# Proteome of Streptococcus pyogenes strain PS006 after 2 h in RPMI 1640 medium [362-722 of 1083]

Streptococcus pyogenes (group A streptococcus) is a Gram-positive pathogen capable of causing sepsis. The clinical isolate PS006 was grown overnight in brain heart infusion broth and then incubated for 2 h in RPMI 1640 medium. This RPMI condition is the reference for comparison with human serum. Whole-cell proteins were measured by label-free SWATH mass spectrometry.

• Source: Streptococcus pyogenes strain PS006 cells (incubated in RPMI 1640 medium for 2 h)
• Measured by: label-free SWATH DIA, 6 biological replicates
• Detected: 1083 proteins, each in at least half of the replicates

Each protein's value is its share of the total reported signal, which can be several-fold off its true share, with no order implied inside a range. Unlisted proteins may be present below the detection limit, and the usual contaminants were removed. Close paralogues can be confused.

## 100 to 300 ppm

| gene or accession | protein |
| --- | --- |
| adcR | Transcriptional regulator AdcR |
| aroB | 3-dehydroquinate synthase |
| cysS | Cysteine--tRNA ligase |
| deoC | Deoxyribose-phosphate aldolase |
| folB | Dihydroneopterin aldolase |
| glmU | Bifunctional protein GlmU |
| guaC | GMP reductase |
| hslO | 33 kDa chaperonin |
| ligA | DNA ligase |
| M6_Spy1614 | Uncharacterized protein Spy1614 |
| mnmE | tRNA modification GTPase MnmE |
| mnmG | tRNA uridine 5-carboxymethylaminomethyl modification enzyme MnmG |
| murA2 | UDP-N-acetylglucosamine 1-carboxyvinyltransferase 2 |
| murC | UDP-N-acetylmuramate--L-alanine ligase |
| murD | UDP-N-acetylmuramoylalanine--D-glutamate ligase |
| prfA | Peptide chain release factor 1 |
| prmA | Ribosomal protein L11 methyltransferase |
| rsmA | Ribosomal RNA small subunit methyltransferase A |
| SpyM50867 | Glycine cleavage system H-like protein |
| trmFO | Methylenetetrahydrofolate--tRNA-(uracil-5-)-methyltransferase TrmFO |
| ung | Uracil-DNA glycosylase |
| WP_002982196.1 | Holliday junction resolvase RuvX |
| WP_002982334.1 | hypothetical protein |
| WP_002982348.1 | preprotein translocase subunit SecE |
| WP_002982895.1 | MerR family transcriptional regulator |
| WP_002983147.1 | magnesium transporter CorA family protein |
| WP_002983301.1 | histidine phosphatase family protein |
| WP_002983307.1 | N-acetylmuramidase |
| WP_002983341.1 | acetyl-CoA carboxylase biotin carboxyl carrier protein |
| WP_002983379.1 | ABC transporter ATP-binding protein |
| WP_002983385.1 | aminoglycoside phosphotransferase |
| WP_002983505.1 | DeoR/GlpR transcriptional regulator |
| WP_002983521.1 | tagatose-bisphosphate aldolase |
| WP_002983650.1 | DNA-directed RNA polymerase subunit omega |
| WP_002983671.1 | response regulator transcription factor |
| WP_002983819.1 | 16S rRNA (guanine(966)-N(2))-methyltransferase RsmD |
| WP_002983885.1 | DUF1797 family protein |
| WP_002983907.1 | ArgR family transcriptional regulator |
| WP_002983909.1 | DNA repair protein RecN |
| WP_002984098.1 | CBS domain-containing protein |
| WP_002984216.1 | D-alanine--poly(phosphoribitol) ligase subunit DltC |
| WP_002984219.1 | D-alanyl-lipoteichoic acid biosynthesis protein DltD |
| WP_002984480.1 | GntR family transcriptional regulator |
| WP_002984509.1 | phosphate ABC transporter ATP-binding protein |
| WP_002984544.1 | phosphopantothenoylcysteine decarboxylase |
| WP_002984610.1 | citrate lyase subunit alpha |
| WP_002984677.1 | xanthine phosphoribosyltransferase |
| WP_002984696.1 | GTP pyrophosphokinase family protein |
| WP_002984720.1 | acid phosphatase AphA |
| WP_002984745.1 | ABC transporter ATP-binding protein |
| WP_002985087.1 | carbamoyl-phosphate synthase small subunit |
| WP_002985140.1 | type I 3-dehydroquinate dehydratase |
| WP_002985176.1 | ABC transporter ATP-binding protein |
| WP_002985645.1 | response regulator transcription factor |
| WP_002985908.1 | YneF family protein |
| WP_002985956.1 | LemA family protein |
| WP_002985994.1 | ribosome biogenesis GTPase YqeH |
| WP_002986000.1 | ABC transporter ATP-binding protein |
| WP_002986319.1 | tRNA guanosine(34) transglycosylase Tgt |
| WP_002986618.1 | preprotein translocase subunit SecY |
| WP_002987659.1 | chromosomal replication initiator protein DnaA |
| WP_002987711.1 | bifunctional phosphoribosylaminoimidazolecarboxamide formyltransferase/IMP cyclohydrolase |
| WP_002988233.1 | formate C-acetyltransferase |
| WP_002988609.1 | ketoacyl-ACP synthase III |
| WP_002988848.1 | Cof-type HAD-IIB family hydrolase |
| WP_002989081.1 | rhodanese-like domain-containing protein |
| WP_002989125.1 | DegV family protein |
| WP_002989146.1 | D-alanine--D-alanine ligase |
| WP_002989617.1 | GntR family transcriptional regulator |
| WP_002989726.1 | hypothetical protein |
| WP_002989991.1 | ABC transporter ATP-binding protein |
| WP_002990240.1 | efflux RND transporter periplasmic adaptor subunit |
| WP_002990249.1 | metallophosphatase |
| WP_002990475.1 | bifunctional oligoribonuclease/PAP phosphatase NrnA |
| WP_002990483.1 | C69 family dipeptidase |
| WP_002990551.1 | DUF4430 domain-containing protein |
| WP_002990703.1 | glycosyltransferase |
| WP_002990917.1 | dTMP kinase |
| WP_002991064.1 | TrkA family potassium uptake protein |
| WP_002991282.1 | penicillin-binding protein |
| WP_002991917.1 | Cof-type HAD-IIB family hydrolase |
| WP_002991935.1 | RNA-binding transcriptional accessory protein |
| WP_002992413.1 | amino acid ABC transporter substrate-binding protein |
| WP_002992415.1 | amino acid ABC transporter ATP-binding protein |
| WP_002992509.1 | acetyl-CoA C-acetyltransferase |
| WP_002993286.1 | TIGR00266 family protein |
| WP_002993892.1 | phosphate ABC transporter ATP-binding protein |
| WP_002995221.1 | LacI family transcriptional regulator |
| WP_002995654.1 | extracellular solute-binding protein |
| WP_003058809.1 | helix-turn-helix domain-containing protein |
| WP_009881223.1 | ribonuclease Z |
| WP_010921819.1 | acetyl-CoA C-acetyltransferase |
| WP_010921893.1 | ABC transporter ATP-binding protein |
| WP_010921910.1 | endolytic transglycosylase MltG |
| WP_010921967.1 | PhoH family protein |
| WP_010922191.1 |  |
| WP_010922598.1 | enoyl-CoA hydratase |
| WP_010922605.1 | pyridoxal phosphate-dependent aminotransferase |
| WP_010922607.1 | Cof-type HAD-IIB family hydrolase |
| WP_010922685.1 | thiol reductase thioredoxin |
| WP_011018075.1 | glutamate-5-semialdehyde dehydrogenase |
| WP_011018097.1 | PTS sugar transporter subunit IIA |
| WP_011018180.1 | mannose-6-phosphate isomerase, class I |
| WP_011054512.1 | citrate (pro-3S)-lyase subunit beta |
| WP_011054652.1 | oligoendopeptidase F |
| WP_011184937.1 | DUF536 domain-containing protein |
| WP_011284396.1 | transcription-repair coupling factor |
| WP_011284411.1 | acetyltransferase |
| WP_011284418.1 | penicillin-binding protein |
| WP_011284427.1 | glutamyl aminopeptidase |
| WP_011284441.1 | YSIRK-targeted surface antigen transcriptional regulator |
| WP_011284468.1 | ABC transporter permease subunit |
| WP_011284521.1 | membrane protein insertase YidC |
| WP_011284535.1 | copper homeostasis protein CutC |
| WP_011284538.1 | L-lactate oxidase |
| WP_011284566.1 | DNA translocase FtsK |
| WP_011284574.1 | uracil-DNA glycosylase family protein |
| WP_011284585.1 | ribonuclease R |
| WP_011284623.1 | aminoacyltransferase |
| WP_011284657.1 | LPXTG cell wall anchor domain-containing protein |
| WP_011284677.1 | glutathione-disulfide reductase |
| WP_011284684.1 | leucine-rich repeat domain-containing protein |
| WP_011284712.1 | transporter substrate-binding domain-containing protein |
| WP_011284715.1 | DNA topoisomerase IV subunit B |
| WP_011284729.1 | dTDP-glucose 4,6-dehydratase |
| WP_011284734.1 | ABC transporter ATP-binding protein |
| WP_011284768.1 | 2-amino-4-hydroxy-6-hydroxymethyldihydropteridine diphosphokinase |
| WP_011284831.1 | DNA helicase PcrA |
| WP_011284930.1 | deacetylase |
| WP_011284937.1 | tRNA preQ1(34) S-adenosylmethionine ribosyltransferase-isomerase QueA |
| WP_011284940.1 | 1-acyl-sn-glycerol-3-phosphate acyltransferase |
| WP_011284986.1 | type I-C CRISPR-associated protein Cas8c/Csd1 |
| WP_011285053.1 | 3-hydroxybutyrate dehydrogenase |
| WP_011285061.1 | DEAD/DEAH box helicase |
| WP_011285081.1 | HIT family protein |
| WP_011285089.1 | acetyl-CoA carboxylase biotin carboxylase subunit |
| WP_011285093.1 | Asp-tRNA(Asn)/Glu-tRNA(Gln) amidotransferase subunit GatC |
| WP_011285125.1 | DUF1129 domain-containing protein |
| WP_011285158.1 | type I restriction endonuclease subunit R |
| WP_011285171.1 | DeoR/GlpR transcriptional regulator |
| WP_011285184.1 | hypothetical protein |
| WP_011285193.1 | RIP metalloprotease RseP |
| WP_011285202.1 | PTS glucose transporter subunit IIABC |
| WP_011285218.1 | peptidase C5 |
| WP_011285257.1 | alpha,alpha-phosphotrehalase |
| WP_011285264.1 | membrane protein |
| WP_011285332.1 | helix-turn-helix domain-containing protein |
| WP_014407546.1 | peptide-methionine (R)-S-oxide reductase |
| WP_014407687.1 | exodeoxyribonuclease VII large subunit |
| WP_015057910.1 | type I-C CRISPR-associated protein Cas7/Csd2 |
| WP_021299339.1 | dihydroorotate oxidase |
| WP_021340815.1 | ABC transporter ATP-binding protein |
| WP_021340816.1 | SEC10/PgrA surface exclusion domain-containing protein |
| WP_021340863.1 | ammonia-dependent NAD(+) synthetase |
| WP_021340870.1 | primosomal protein N' |
| WP_021340903.1 | MarR family transcriptional regulator |
| WP_021340916.1 | exodeoxyribonuclease III |
| WP_021340920.1 | class I SAM-dependent methyltransferase |
| WP_021340942.1 | bifunctional (p)ppGpp synthetase/guanosine-3',5'-bis(diphosphate) 3'-pyrophosphohydrolase |
| WP_021340947.1 | alpha-glucosidase |
| WP_021340950.1 | pullulanase |
| WP_021340967.1 | Nif3-like dinuclear metal center hexameric protein |
| WP_021340988.1 | 23S rRNA (uracil(1939)-C(5))-methyltransferase RlmD |
| WP_021341080.1 | hypothetical protein |
| WP_021341168.1 | glutathione peroxidase |
| WP_021341176.1 | 5'-nucleotidase C-terminal domain protein |
| WP_023079698.1 | amino acid ABC transporter ATP-binding protein |
| WP_023079707.1 | endonuclease MutS2 |
| WP_023079791.1 | cysteine proteinase exotoxin SpeB |
| WP_030126548.1 | LTA synthase family protein |
| WP_030126575.1 | phosphoenolpyruvate carboxylase |
| WP_076638082.1 | Mur ligase family protein |
| WP_129790241.1 | YSIRK-type signal peptide-containing protein |

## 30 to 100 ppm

| id | protein name |
| --- | --- |
| atpB | V-type ATP synthase beta chain |
| cinA | Putative competence-damage inducible protein |
| ecfA2 | Energy-coupling factor transporter ATP-binding protein EcfA2 |
| engB | Probable GTP-binding protein EngB |
| htpX | Protease HtpX homolog |
| hutG | Formimidoylglutamase |
| lacC | Tagatose-6-phosphate kinase |
| murB | UDP-N-acetylenolpyruvoylglucosamine reductase |
| murE | UDP-N-acetylmuramoyl-L-alanyl-D-glutamate--L-lysine ligase |
| murI | Glutamate racemase |
| nadK | NAD kinase |
| polC | DNA polymerase III PolC-type |
| rimM | Ribosome maturation factor RimM |
| ruvA | Holliday junction branch migration complex subunit RuvA |
| thiI | Probable tRNA sulfurtransferase |
| trhO | tRNA uridine(34) hydroxylase |
| uvrB | UvrABC system protein B |
| uvrC | UvrABC system protein C |
| WP_000108711.1 | type II toxin-antitoxin system RelB/DinJ family antitoxin |
| WP_000868345.1 | 50S ribosomal protein L36 |
| WP_002981924.1 | aminoacyl-tRNA hydrolase |
| WP_002982171.1 | arginine repressor |
| WP_002982458.1 | ABC transporter ATP-binding protein |
| WP_002982538.1 | replication-associated recombination protein A |
| WP_002982567.1 | ribonucleotide reductase assembly protein NrdI |
| WP_002982644.1 | PTS sugar transporter subunit IIB |
| WP_002983037.1 | Crp/Fnr family transcriptional regulator |
| WP_002983372.1 | LytR family transcriptional regulator |
| WP_002983486.1 | YlxR family protein |
| WP_002983552.1 | hypothetical protein |
| WP_002983586.1 | 16S rRNA (cytosine(1402)-N(4))-methyltransferase RsmH |
| WP_002983649.1 | guanylate kinase |
| WP_002983817.1 | aspartate--ammonia ligase |
| WP_002983821.1 | pantetheine-phosphate adenylyltransferase |
| WP_002983930.1 | transcription repressor NadR |
| WP_002984060.1 | uridine kinase |
| WP_002984449.1 | signal peptidase I |
| WP_002984600.1 | hypothetical protein |
| WP_002984627.1 | DUF1836 domain-containing protein |
| WP_002984738.1 | ABC transporter substrate-binding protein |
| WP_002984846.1 | PTS sugar transporter subunit IIA |
| WP_002984871.1 | esterase family protein |
| WP_002984880.1 | 8-oxo-dGTP diphosphatase |
| WP_002984923.1 | hypothetical protein |
| WP_002985042.1 | DeoR/GlpR transcriptional regulator |
| WP_002985048.1 | PTS transporter subunit IIC |
| WP_002985053.1 | tRNA (guanosine(37)-N1)-methyltransferase TrmD |
| WP_002985067.1 | hypothetical protein |
| WP_002985072.1 | KH domain-containing protein |
| WP_002985074.1 | 30S ribosomal protein S16 |
| WP_002985169.1 | glycosyltransferase family 2 protein |
| WP_002985233.1 | F0F1 ATP synthase subunit epsilon |
| WP_002985240.1 | F0F1 ATP synthase subunit delta |
| WP_002985539.1 | aminoacyl-tRNA deacylase |
| WP_002985684.1 | NAD(P)H-dependent oxidoreductase |
| WP_002985686.1 | lactoylglutathione lyase |
| WP_002985780.1 | metal ABC transporter ATP-binding protein |
| WP_002985900.1 | CBS domain-containing protein |
| WP_002985931.1 | hypothetical protein |
| WP_002985951.1 | DUF177 domain-containing protein |
| WP_002985989.1 | HD domain-containing protein |
| WP_002986029.1 | adaptor protein MecA |
| WP_002986347.1 | L-ascorbate 6-phosphate lactonase |
| WP_002986367.1 | PTS sugar transporter subunit IIB |
| WP_002986671.1 | membrane protein |
| WP_002987671.1 | RNA-binding S4 domain-containing protein |
| WP_002987703.1 | phosphoribosylformylglycinamidine synthase |
| WP_002987716.1 | 5-(carboxyamino)imidazole ribonucleotide mutase |
| WP_002988151.1 | alpha/beta hydrolase |
| WP_002988171.1 | tRNA (adenosine(37)-N6)-threonylcarbamoyltransferase complex dimerization subunit type 1 TsaB |
| WP_002988501.1 | transcription antitermination factor NusB |
| WP_002988647.1 | tRNA (adenosine(37)-N6)-threonylcarbamoyltransferase complex ATPase subunit type 1 TsaE |
| WP_002988657.1 | hypothetical protein |
| WP_002988852.1 | DegV family protein |
| WP_002988881.1 | ABC transporter ATP-binding protein |
| WP_002988886.1 | glutamate 5-kinase |
| WP_002988898.1 | penicillin-binding protein |
| WP_002988920.1 | amino acid permease |
| WP_002988932.1 | class I SAM-dependent RNA methyltransferase |
| WP_002988938.1 | S-ribosylhomocysteine lyase |
| WP_002989242.1 | redoxin NrdH |
| WP_002989254.1 | DEAD/DEAH box helicase |
| WP_002989684.1 | phosphate ABC transporter substrate-binding protein PstS family protein |
| WP_002989795.1 | serine hydroxymethyltransferase |
| WP_002989831.1 | cysteine desulfurase |
| WP_002989931.1 | PTS mannose/fructose/sorbose transporter family subunit IID |
| WP_002989967.1 | YbbR-like domain-containing protein |
| WP_002989969.1 | TIGR00159 family protein |
| WP_002990000.1 | hypothetical protein |
| WP_002990111.1 | SDR family oxidoreductase |
| WP_002990194.1 | DegV family protein |
| WP_002990260.1 | YlbF/YmcA family competence regulator |
| WP_002990290.1 | glycosyltransferase family 1 protein |
| WP_002990394.1 | transporter substrate-binding domain-containing protein |
| WP_002990434.1 | streptolysin associated protein SagD |
| WP_002990477.1 | SIS domain-containing protein |
| WP_002990568.1 | U32 family peptidase |
| WP_002990612.1 | Cof-type HAD-IIB family hydrolase |
| WP_002990967.1 | rRNA pseudouridine synthase |
| WP_002991091.1 | nicotinate-nucleotide adenylyltransferase |
| WP_002991176.1 | N-acetylmannosamine-6-phosphate 2-epimerase |
| WP_002991192.1 | DNA repair protein RadA |
| WP_002991237.1 | response regulator transcription factor |
| WP_002991968.1 | fibronectin/fibrinogen-binding protein |
| WP_002992582.1 | 4-alpha-glucanotransferase |
| WP_002992583.1 | LacI family transcriptional regulator |
| WP_002992828.1 | Gfo/Idh/MocA family oxidoreductase |
| WP_002993251.1 | hypothetical protein |
| WP_002993552.1 | FtsX-like permease family protein |
| WP_002993627.1 | ABC transporter ATP-binding protein |
| WP_002994282.1 | hypothetical protein |
| WP_002995609.1 | cell wall metabolism sensor histidine kinase VicK |
| WP_002995813.1 | RNA methyltransferase |
| WP_003054030.1 | ABC transporter ATP-binding protein |
| WP_003057059.1 | heavy-metal-associated domain-containing protein |
| WP_004218788.1 | TIGR01457 family HAD-type hydrolase |
| WP_004218947.1 | aspartate carbamoyltransferase |
| WP_009880445.1 | LLM class flavin-dependent oxidoreductase |
| WP_009880645.1 | replicative DNA helicase |
| WP_010922169.1 | type 2 isopentenyl-diphosphate Delta-isomerase |
| WP_010922338.1 | ABC-F family ATP-binding cassette domain-containing protein |
| WP_010922683.1 | isoprenyl transferase |
| WP_011017417.1 | iron-hydroxamate ABC transporter substrate-binding protein |
| WP_011018004.1 | cell division protein SepF |
| WP_011018197.1 | aquaporin family protein |
| WP_011054198.1 | 16S rRNA (guanine(527)-N(7))-methyltransferase RsmG |
| WP_011054229.1 | class 1b ribonucleoside-diphosphate reductase subunit alpha |
| WP_011055019.1 | NAD(P)H-dependent oxidoreductase |
| WP_011184238.1 | NUDIX hydrolase |
| WP_011185025.1 | phosphatidylglycerophosphatase A |
| WP_011284429.1 | DUF4479 domain-containing protein |
| WP_011284442.1 | Cna B-type domain-containing protein |
| WP_011284452.1 | hypothetical protein |
| WP_011284466.1 | 3-dehydro-L-gulonate-6-phosphate decarboxylase |
| WP_011284484.1 | ABC transporter ATP-binding protein |
| WP_011284497.1 | ribulose-phosphate 3-epimerase |
| WP_011284498.1 | DNA recombination protein RmuC |
| WP_011284536.1 | arsenate reductase family protein |
| WP_011284569.1 | S1 RNA-binding domain-containing protein |
| WP_011284597.1 | chromosome segregation protein SMC |
| WP_011284614.1 | U32 family peptidase |
| WP_011284626.1 | HD domain-containing protein |
| WP_011284642.1 | YvcK family protein |
| WP_011284643.1 | zinc ABC transporter substrate-binding protein AdcA |
| WP_011284652.1 | streptolysin associated protein SagC |
| WP_011284656.1 | ABC transporter permease |
| WP_011284668.1 | alpha-L-Rha alpha-1,3-L-rhamnosyltransferase |
| WP_011284669.1 | phosphoglycerol transferase |
| WP_011284692.1 | ABC transporter ATP-binding protein |
| WP_011284701.1 | dihydrofolate reductase |
| WP_011284714.1 | dihydroorotase |
| WP_011284724.1 | single-stranded-DNA-specific exonuclease RecJ |
| WP_011284725.1 | tRNA (adenine-N(1))-methyltransferase |
| WP_011284745.1 | type II CRISPR RNA-guided endonuclease Cas9 |
| WP_011284764.1 | polysaccharide deacetylase family protein |
| WP_011284825.1 | bifunctional riboflavin kinase/FAD synthetase |
| WP_011284836.1 | DNA polymerase III subunit alpha |
| WP_011284884.1 | helix-turn-helix domain-containing protein |
| WP_011284898.1 | alpha/beta hydrolase |
| WP_011284925.1 | bifunctional biotin--[acetyl-CoA-carboxylase] synthetase/biotin operon repressor |
| WP_011284927.1 | DNA polymerase III subunit gamma/tau |
| WP_011284955.1 | NUDIX domain-containing protein |
| WP_011284961.1 | PDZ domain-containing protein |
| WP_011285018.1 | hypothetical protein |
| WP_011285037.1 | glycoside hydrolase family 125 protein |
| WP_011285038.1 | alpha-mannosidase |
| WP_011285084.1 | PTS mannose/fructose/sorbose transporter subunit IIC |
| WP_011285085.1 | DUF956 family protein |
| WP_011285203.1 | 16S rRNA (uracil(1498)-N(3))-methyltransferase |
| WP_011285237.1 | glycerol dehydrogenase |
| WP_011285241.1 | hypothetical protein |
| WP_011888524.1 | hypothetical protein |
| WP_014407695.1 | UDP-N-acetylglucosamine--N-acetylmuramyl-(pentapeptide) pyrophosphoryl-undecaprenol N-acetylglucosamine transferase |
| WP_021340712.1 | C69 family dipeptidase |
| WP_021340724.1 | DHH family phosphoesterase |
| WP_021340747.1 | DUF2829 domain-containing protein |
| WP_021340786.1 | YSIRK-targeted surface antigen transcriptional regulator |
| WP_021340821.1 | amino acid ABC transporter ATP-binding protein |
| WP_021340897.1 | glycoside hydrolase family 32 protein |
| WP_021340902.1 | Xaa-Pro dipeptidyl-peptidase |
| WP_021340914.1 | ribosome silencing factor |
| WP_021340929.1 | SDR family NAD(P)-dependent oxidoreductase |
| WP_023079705.1 | XRE family transcriptional regulator |
| WP_023079768.1 | toxin-antitoxin system toxin component MazF family |
| WP_076637121.1 | 3-phosphoshikimate 1-carboxyvinyltransferase |
| WP_076638077.1 | TIGR01440 family protein |
| WP_076638103.1 | phosphopantothenate--cysteine ligase |
| yidC1 | Membrane protein insertase YidC 1 |